## HIRIP3, HIRA interacting protein 3, Sus scrofa [I3LLM7]

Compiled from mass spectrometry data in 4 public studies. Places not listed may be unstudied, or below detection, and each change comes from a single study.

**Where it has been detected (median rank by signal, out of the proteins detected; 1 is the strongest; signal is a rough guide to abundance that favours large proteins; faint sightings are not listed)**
  granulosa cells	no. 2200 of 4300 (1 study)
  pancreas	no. 3400 of 6000 (1 study)
  anterior pituitary cells	no. 3700 of 6400 (1 study)
  pancreatic ductal organoids	no. 5600 of 8300 (1 study)